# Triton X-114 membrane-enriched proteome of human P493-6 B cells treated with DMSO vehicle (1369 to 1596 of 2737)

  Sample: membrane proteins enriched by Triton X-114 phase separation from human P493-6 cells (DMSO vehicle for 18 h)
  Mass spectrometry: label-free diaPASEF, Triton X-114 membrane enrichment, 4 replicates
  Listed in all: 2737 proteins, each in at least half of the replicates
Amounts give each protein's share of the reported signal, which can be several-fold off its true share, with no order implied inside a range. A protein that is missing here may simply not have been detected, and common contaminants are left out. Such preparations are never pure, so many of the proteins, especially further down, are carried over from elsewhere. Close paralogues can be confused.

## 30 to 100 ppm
  ABCD3 ATP-binding cassette sub-family D member 3	usual location: peroxisome
  ABHD17B Alpha/beta hydrolase domain-containing protein 17B	usual location: cell membrane and recycling endosome membrane
  ABHD5 1-acylglycerol-3-phosphate O-acyltransferase ABHD5	usual location: cytoplasm and lipid droplet
  ABI3 ABI gene family member 3	usual location: cytoplasm
  ACAD9 Complex I assembly factor ACAD9, mitochondrial	usual location: mitochondrion
  ACSL4 Long-chain-fatty-acid--CoA ligase 4	usual location: mitochondrion and peroxisome
  ACTR2 Actin-related protein 2	usual location: cytoplasm and cytoskeleton
  ADAM17 Disintegrin and metalloproteinase domain-containing protein 17	usual location: cell membrane
  AIFM2 Ferroptosis suppressor protein 1	usual location: lipid droplet and cell membrane
  AK2 Adenylate kinase 2, mitochondrial	usual location: mitochondrion
  ALDH2 Aldehyde dehydrogenase, mitochondrial	usual location: mitochondrion
  ALG10/ALG10B Dol-P-Glc:Glc(2)Man(9)GlcNAc(2)-PP-Dol alpha-1,2-glucosyltransferase	usual location: endoplasmic reticulum
  ALG6 Dolichyl pyrophosphate Man9GlcNAc2 alpha-1,3-glucosyltransferase	usual location: endoplasmic reticulum
  AMFR E3 ubiquitin-protein ligase AMFR	usual location: endoplasmic reticulum
  ANAPC1 Anaphase-promoting complex subunit 1
  ANAPC2 Anaphase-promoting complex subunit 2
  ANKLE2 Ankyrin repeat and LEM domain-containing protein 2	usual location: endoplasmic reticulum
  ANXA11 Annexin A11	usual location: cytoplasm and melanosome
  ANXA7 Annexin A7
  AP2A2/AP2A1 AP-2 complex subunit alpha-2	usual location: cell membrane and membrane
  AP2B1/AP1B1 AP-2 complex subunit beta	usual location: cell membrane and membrane
  ARFIP2 Arfaptin-2	usual location: Golgi
  ARMC10 Armadillo repeat-containing protein 10	usual location: endoplasmic reticulum and mitochondrion
  ARMC6 Armadillo repeat-containing protein 6
  ARMC8 Armadillo repeat-containing protein 8	usual location: nucleus and cytoplasm
  ATAD3A ATPase family AAA domain-containing protein 3A	usual location: mitochondrion
  ATG2A Autophagy-related protein 2 homolog A	usual location: preautophagosomal structure membrane and lipid droplet
  ATP5F1D ATP synthase F(1) complex subunit delta, mitochondrial	usual location: mitochondrion
  ATP6V0A1 V-type proton ATPase 116 kDa subunit a 1	usual location: cytoplasmic vesicle and clathrin-coated vesicle membrane
  ATP6V1G1 V-type proton ATPase subunit G 1	usual location: apical cell membrane
  BCL2L12 Bcl-2-like protein 12
  BET1 BET1 homolog	usual location: endoplasmic reticulum and Golgi
  BORCS8 BLOC-1-related complex subunit 8	usual location: lysosome
  BRK1 Protein BRICK1	usual location: cytoplasm and cytoskeleton
  BTN2A1 Butyrophilin subfamily 2 member A1	usual location: membrane
  BYSL Bystin	usual location: cytoplasm and nucleus
  C16orf54 Transmembrane protein C16orf54	usual location: membrane
  C6orf89 Bombesin receptor-activated protein C6orf89	usual location: Golgi and midbody
  CAB39 Calcium-binding protein 39	usual location: cytoplasm
  CAMK1D Calcium/calmodulin-dependent protein kinase type 1D	usual location: cytoplasm and nucleus
  CAPZA1 F-actin-capping protein subunit alpha-1	usual location: cytoplasm and cytoskeleton
  CARM1 Histone-arginine methyltransferase CARM1	usual location: nucleus and cytoplasm
  CCDC22 Coiled-coil domain-containing protein 22	usual location: endosome and cytoplasm
  CCT5 T-complex protein 1 subunit epsilon	usual location: cytoplasm and cytoskeleton
  CDS2 Phosphatidate cytidylyltransferase 2	usual location: endoplasmic reticulum
  CHP1 Calcineurin B homologous protein 1	usual location: nucleus and cytoplasm
  CLTA Clathrin light chain A	usual location: cytoplasmic vesicle membrane and membrane
  COA1 Cytochrome c oxidase assembly factor 1 homolog	usual location: mitochondrion
  COG5 Conserved oligomeric Golgi complex subunit 5	usual location: cytoplasm and cytosol
  COPG2 Coatomer subunit gamma-2	usual location: cytoplasm and cytosol
  COPS2 COP9 signalosome complex subunit 2	usual location: cytoplasm and nucleus
  CS Citrate synthase, mitochondrial	usual location: mitochondrion
  CSTF2T Cleavage stimulation factor subunit 2 tau variant	usual location: nucleus
  CTSS Cathepsin S	usual location: lysosome and secreted
  CUL1 Cullin-1
  DDX19B ATP-dependent RNA helicase DDX19B	usual location: cytoplasm and nucleus
  DDX20 Probable ATP-dependent RNA helicase DDX20	usual location: cytoplasm and nucleus
  DESI2 Deubiquitinase DESI2	usual location: cytoplasm
  DNAJB12 DnaJ homolog subfamily B member 12	usual location: endoplasmic reticulum and nucleus
  DNAJB2 DnaJ homolog subfamily B member 2	usual location: cytoplasm and nucleus
  DYNC1LI1 Cytoplasmic dynein 1 light intermediate chain 1	usual location: cytoplasm and chromosome
  DYNC1LI2 Cytoplasmic dynein 1 light intermediate chain 2	usual location: cytoplasm and cytoskeleton
  EEF1B2 Elongation factor 1-beta
  EI24 Etoposide-induced protein 2.4 homolog	usual location: nucleus and cytoplasm
  EIF2B3 Translation initiation factor eIF2B subunit gamma	usual location: cytoplasm and cytosol
  EIF2B5 Translation initiation factor eIF2B subunit epsilon	usual location: cytoplasm and cytosol
  ELMO1 Engulfment and cell motility protein 1	usual location: cytoplasm and cell membrane
  ELOVL1 Very long chain fatty acid elongase 1	usual location: endoplasmic reticulum
  ETFDH Electron transfer flavoprotein-ubiquinone oxidoreductase, mitochondrial	usual location: mitochondrion
  EXOC7 Exocyst complex component 7	usual location: cytoplasm and cytosol
  F8A1 40-kDa huntingtin-associated protein	usual location: cytoplasm and nucleus
  FECH Ferrochelatase, mitochondrial	usual location: mitochondrion
  FLNA Filamin-A	usual location: cytoplasm and cell cortex
  FOXJ3 Forkhead box protein J3	usual location: nucleus
  FRYL Protein furry homolog-like
  GAK Cyclin-G-associated kinase	usual location: cytoplasm and perinuclear region
  GBA2 Non-lysosomal glucosylceramidase	usual location: endoplasmic reticulum and Golgi
  GCDH Glutaryl-CoA dehydrogenase, mitochondrial	usual location: mitochondrion
  GDI2 Rab GDP dissociation inhibitor beta	usual location: cytoplasm and membrane
  GEMIN4 Gem-associated protein 4	usual location: cytoplasm and nucleus
  GFPT1 Glutamine--fructose-6-phosphate aminotransferase [isomerizing] 1
  GJC1 Gap junction gamma-1 protein	usual location: cell membrane and cell junction
  GK Glycerol kinase	usual location: mitochondrion and nucleus
  GNA11 Guanine nucleotide-binding protein subunit alpha-11	usual location: cell membrane and cytoplasm
  GNG3 Guanine nucleotide-binding protein G(I)/G(S)/G(O) subunit gamma-3	usual location: cell membrane
  GPR15 G-protein coupled receptor 15	usual location: cell membrane
  GRPEL1 GrpE protein homolog 1, mitochondrial	usual location: mitochondrion
  GSTP1 Glutathione S-transferase P	usual location: cytoplasm and mitochondrion
  HADHB Trifunctional enzyme subunit beta, mitochondrial	usual location: mitochondrion and endoplasmic reticulum
  HAX1 HCLS1-associated protein X-1	usual location: mitochondrion and endoplasmic reticulum
  HDHD5 Haloacid dehalogenase-like hydrolase domain-containing 5
  HEATR1 HEAT repeat-containing protein 1	usual location: nucleus and nucleolus
  HNRNPA1 Heterogeneous nuclear ribonucleoprotein A1	usual location: nucleus and cytoplasm
  HNRNPA2B1 Heterogeneous nuclear ribonucleoproteins A2/B1	usual location: nucleus and nucleoplasm
  HNRNPF Heterogeneous nuclear ribonucleoprotein F	usual location: nucleus and nucleoplasm
  HNRNPH1 Heterogeneous nuclear ribonucleoprotein H	usual location: nucleus and nucleoplasm
  HPS6 BLOC-2 complex member HPS6	usual location: microsome membrane and cytoplasm
  IFI44L Interferon-induced protein 44-like	usual location: cytoplasm
  IGHD Immunoglobulin heavy constant delta	usual location: secreted and cell membrane
  IL18R1 Interleukin-18 receptor 1	usual location: membrane
  IL21R Interleukin-21 receptor	usual location: membrane
  INPP5D Phosphatidylinositol 3,4,5-trisphosphate 5-phosphatase 1	usual location: cytoplasm and cell membrane
  IRF4 Interferon regulatory factor 4	usual location: nucleus and cytoplasm
  ISG20 Interferon-stimulated gene 20 kDa protein	usual location: nucleus and nucleolus
  ITGAL Integrin alpha-L	usual location: cell membrane
  ITPR1 Inositol 1,4,5-trisphosphate-gated calcium channel ITPR1	usual location: endoplasmic reticulum and cytoplasmic vesicle
  KARS1 Lysine--tRNA ligase	usual location: cytoplasm and cytosol
  KIFBP KIF-binding protein	usual location: cytoplasm and cytoskeleton
  LCP1 Plastin-2	usual location: cytoplasm and cytoskeleton
  LHFPL2 LHFPL tetraspan subfamily member 2 protein	usual location: membrane
  LONP1 Lon protease homolog, mitochondrial	usual location: mitochondrion
  LPXN Leupaxin	usual location: cytoplasm and cell junction
  LRRFIP1 Leucine-rich repeat flightless-interacting protein 1	usual location: nucleus and cytoplasm
  LYSMD3 LysM and putative peptidoglycan-binding domain-containing protein 3	usual location: cell membrane and Golgi
  MCM4 DNA replication licensing factor MCM4	usual location: nucleus and chromosome
  MED23 Mediator of RNA polymerase II transcription subunit 23	usual location: nucleus
  MOXD1 DBH-like monooxygenase protein 1	usual location: endoplasmic reticulum
  MSH2 DNA mismatch repair protein Msh2	usual location: nucleus and chromosome
  MTHFD2 Bifunctional methylenetetrahydrofolate dehydrogenase/cyclohydrolase, mitochondrial	usual location: mitochondrion
  NAA25 N-alpha-acetyltransferase 25, NatB auxiliary subunit	usual location: cytoplasm
  NAGK N-acetyl-D-glucosamine kinase
  NCKAP1L Nck-associated protein 1-like	usual location: cell membrane and cytoplasm
  NDST1 Bifunctional heparan sulfate N-deacetylase/N-sulfotransferase 1	usual location: Golgi
  NDUFA5 NADH dehydrogenase [ubiquinone] 1 alpha subcomplex subunit 5	usual location: mitochondrion
  NDUFAF3 NADH dehydrogenase [ubiquinone] 1 alpha subcomplex assembly factor 3	usual location: nucleus and mitochondrion
  NLRP2 NACHT, LRR and PYD domains-containing protein 2	usual location: cytoplasm
  NOC2L Nucleolar complex protein 2 homolog	usual location: nucleus and nucleoplasm
  NOL11 Nucleolar protein 11	usual location: nucleus and nucleolus
  NPM1 Nucleophosmin	usual location: nucleus and nucleolus
  NRCAM Neuronal cell adhesion molecule	usual location: cell membrane and cell projection
  NUP35 Nucleoporin NUP35	usual location: nucleus and nuclear pore complex
  OGFRL1 Opioid growth factor receptor-like protein 1
  OXA1L Mitochondrial inner membrane protein OXA1L	usual location: mitochondrion
  PAPSS1 Bifunctional 3'-phosphoadenosine 5'-phosphosulfate synthase 1
  PBXIP1 Pre-B-cell leukemia transcription factor-interacting protein 1	usual location: cytoplasm and cytoskeleton
  PEX13 Peroxisomal membrane protein PEX13	usual location: peroxisome
  PGAM1 Phosphoglycerate mutase 1
  PI4KA Phosphatidylinositol 4-kinase alpha	usual location: cytoplasm and cell membrane
  PLIN2 Perilipin-2	usual location: membrane and lipid droplet
  PLIN3 Perilipin-3	usual location: lipid droplet and endosome membrane
  PNPLA8 Calcium-independent phospholipase A2-gamma	usual location: endoplasmic reticulum and mitochondrion
  POU2F1 POU domain, class 2, transcription factor 1	usual location: nucleus
  PPME1 Protein phosphatase methylesterase 1
  PPP2R5A Serine/threonine-protein phosphatase 2A 56 kDa regulatory subunit alpha isoform	usual location: cytoplasm and nucleus
  PPP4R1 Serine/threonine-protein phosphatase 4 regulatory subunit 1
  PRKAG1 5'-AMP-activated protein kinase subunit gamma-1
  PROSER1 Proline and serine-rich protein 1
  PSMC6 26S proteasome regulatory subunit 10B	usual location: cytoplasm and nucleus
  PTBP1 Polypyrimidine tract-binding protein 1	usual location: nucleus
  PTRHD1 Putative peptidyl-tRNA hydrolase PTRHD1
  PUM2 Pumilio homolog 2	usual location: cytoplasm and cytoplasmic granule
  PYGL Glycogen phosphorylase, liver form	usual location: cytoplasm and cytosol
  QRICH1 Transcriptional regulator QRICH1	usual location: nucleus and cytoplasm
  RB1 Retinoblastoma-associated protein	usual location: nucleus and cytoplasm
  RBBP9 Serine hydrolase RBBP9
  RETSAT All-trans-retinol 13,14-reductase	usual location: endoplasmic reticulum
  RFFL E3 ubiquitin-protein ligase rififylin	usual location: cytoplasm and cytosol
  RHBDF2 Inactive rhomboid protein 2	usual location: endoplasmic reticulum and cell membrane
  RIF1 Telomere-associated protein RIF1	usual location: nucleus and chromosome
  RNF121 E3 ubiquitin ligase RNF121	usual location: endoplasmic reticulum
  RNPEP Aminopeptidase B	usual location: secreted
  RPA2 Replication protein A 32 kDa subunit	usual location: nucleus and pml body
  RPIA Ribose-5-phosphate isomerase
  RPL12 Large ribosomal subunit protein uL11	usual location: cytoplasm
  RPL19 Large ribosomal subunit protein eL19	usual location: cytoplasm
  RPL23 Large ribosomal subunit protein uL14	usual location: cytoplasm
  RPL9 Large ribosomal subunit protein uL6	usual location: cytoplasm
  RPS20 Small ribosomal subunit protein uS10	usual location: cytoplasm
  RPS21 Small ribosomal subunit protein eS21	usual location: cytoplasm and cytosol
  RPS6KA1 Ribosomal protein S6 kinase alpha-1	usual location: nucleus and cytoplasm
  RRAGA Ras-related GTP-binding protein A	usual location: cytoplasm and nucleus
  RRAS Ras-related protein R-Ras	usual location: cell membrane
  RTRAF RNA transcription, translation and transport factor protein	usual location: nucleus and cytoplasm
  RUVBL1 RuvB-like 1	usual location: nucleus and nucleoplasm
  RUVBL2 RuvB-like 2	usual location: nucleus and nucleoplasm
  S1PR4 Sphingosine 1-phosphate receptor 4	usual location: cell membrane
  SEPTIN9 Septin-9	usual location: cytoplasm and cytoskeleton
  SETSIP/SET Protein SETSIP	usual location: cytoplasm and nucleus
  SF3B1 Splicing factor 3B subunit 1	usual location: nucleus
  SIRPA/SIRPB1 Tyrosine-protein phosphatase non-receptor type substrate 1	usual location: membrane
  SLC25A19 Mitochondrial thiamine pyrophosphate carrier	usual location: mitochondrion
  SLC30A7 Zinc transporter 7	usual location: Golgi and cytoplasmic vesicle
  SLC38A7 Sodium-coupled neutral amino acid transporter 7	usual location: lysosome and cell projection
  SLC7A6 Y+L amino acid transporter 2	usual location: cell membrane
  SMPD4 Sphingomyelin phosphodiesterase 4	usual location: endoplasmic reticulum and Golgi
  SNRPD3 Small nuclear ribonucleoprotein Sm D3	usual location: cytoplasm and cytosol
  SNX11 Sorting nexin-11	usual location: cell membrane and endosome
  SPC24 Kinetochore protein Spc24	usual location: nucleus and chromosome
  SPPL2B Signal peptide peptidase-like 2B	usual location: cell membrane and Golgi
  ST3GAL6 Type 2 lactosamine alpha-2,3-sialyltransferase	usual location: Golgi
  STK17B Serine/threonine-protein kinase 17B	usual location: nucleus and cell membrane
  STX3 Syntaxin-3	usual location: apical cell membrane and nucleus
  SUCLA2 Succinate--CoA ligase [ADP-forming] subunit beta, mitochondrial	usual location: mitochondrion
  SUGT1 Protein SGT1 homolog	usual location: cytoplasm and nucleus
  SURF1 Surfeit locus protein 1	usual location: mitochondrion
  SUSD3 Sushi domain-containing protein 3	usual location: cell membrane
  THADA tRNA (32-2'-O)-methyltransferase regulator THADA
  TIMM17B Mitochondrial import inner membrane translocase subunit Tim17-B	usual location: mitochondrion
  TIMM21 Mitochondrial import inner membrane translocase subunit Tim21	usual location: mitochondrion
  TKFC Triokinase/FMN cyclase
  TM7SF2 Delta(14)-sterol reductase TM7SF2	usual location: microsome membrane and endoplasmic reticulum
  TMED3 Transmembrane emp24 domain-containing protein 3	usual location: endoplasmic reticulum and Golgi
  TMEM259 Membralin	usual location: endoplasmic reticulum
  TMEM65 Transmembrane protein 65	usual location: cell membrane and mitochondrion
  TMEM68 DGAT1/2-independent enzyme synthesizing storage lipids	usual location: endoplasmic reticulum
  TOR3A Torsin-3A	usual location: cytoplasm and endoplasmic reticulum
  TRAF1 TNF receptor-associated factor 1
  TRAPPC5 Trafficking protein particle complex subunit 5	usual location: Golgi and endoplasmic reticulum
  TSC22D3 TSC22 domain family protein 3	usual location: cytoplasm and nucleus
  TSFM Elongation factor Ts, mitochondrial	usual location: mitochondrion
  TSNAX Translin-associated protein X	usual location: cytoplasm and perinuclear region
  TTPAL Alpha-tocopherol transfer protein-like
  TTYH3 Protein tweety homolog 3	usual location: cell membrane
  UBE2J2 Ubiquitin-conjugating enzyme E2 J2	usual location: endoplasmic reticulum
  UBQLN1 Ubiquilin-1	usual location: cytoplasm and nucleus
  UBR4 E3 ubiquitin-protein ligase UBR4	usual location: cytoplasm and cytoskeleton
  UCK2 Uridine-cytidine kinase 2
  UNC13D Protein unc-13 homolog D	usual location: cytoplasm and membrane
  UNC45A Protein unc-45 homolog A	usual location: cytoplasm and perinuclear region
  USE1 Vesicle transport protein USE1	usual location: endoplasmic reticulum
  USP9Y/USP9X Ubiquitin carboxyl-terminal hydrolase 9Y
  VAMP4 Vesicle-associated membrane protein 4	usual location: Golgi
  VAV1 Proto-oncogene vav
  VPS11 Vacuolar protein sorting-associated protein 11 homolog	usual location: endosome and late endosome membrane
  VPS26A Vacuolar protein sorting-associated protein 26A	usual location: cytoplasm and endosome membrane
  VPS29 Vacuolar protein sorting-associated protein 29	usual location: cytoplasm and membrane
  VPS45 Vacuolar protein sorting-associated protein 45	usual location: Golgi and endosome membrane
  VPS4B Vacuolar protein sorting-associated protein 4B	usual location: late endosome membrane